## lptF (Lipotoxon F, LptF) in Pseudomonas aeruginosa

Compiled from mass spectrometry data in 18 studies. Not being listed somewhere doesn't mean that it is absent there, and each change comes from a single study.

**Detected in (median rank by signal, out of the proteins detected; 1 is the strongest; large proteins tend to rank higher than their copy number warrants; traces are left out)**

cultured cells | #300 of 2800 (10 studies, middle half 140 to 430)
cultured cells (Pseudomonas aeruginosa with Pseudomonas phage WCHPA-P1) | #330 of 3400 (1 study)
cultured cells (Pseudomonas aeruginosa with Pseudomonas phage phiKZ) | #680 of 3000 (2 studies, 440 to 910)
intracellular in epithelial cells (Pseudomonas aeruginosa with Homo sapiens) | #1400 of 4200 (1 study)

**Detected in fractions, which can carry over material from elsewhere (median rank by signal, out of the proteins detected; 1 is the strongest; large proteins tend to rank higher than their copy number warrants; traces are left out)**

cultured cells, culture medium | #66 of 520 (2 studies, 61 to 71)
cultured cells, extracellular vesicles | #120 of 1500 (2 studies, 87 to 150)
cultured cells, membranes | #81 of 430 (1 study)
cultured cells, cell surface | #140 of 930 (1 study)

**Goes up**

Pseudomonas aeruginosa clinical isolate LESB58 grown in cation-adjusted Mueller-Hinton broth; hydrogen peroxide (2 h) vs untreated 2 h control: 2x (n=4)
Pseudomonas aeruginosa clinical isolate LESB58 grown in cation-adjusted Mueller-Hinton broth; carbenicillin (4 h) vs untreated 4 h control: 4.3x (n=4)
Pseudomonas aeruginosa clinical isolate LESlike1 grown in cation-adjusted Mueller-Hinton broth; hydrogen peroxide (2 h) vs untreated 2 h control: 1.7x (n=4)

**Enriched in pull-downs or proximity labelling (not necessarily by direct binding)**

probe-labelled, biotin-enriched proteins from Pseudomonas aeruginosa PAO1 cells; heme probe IW02 vs DMSO: 2.4x (n=4)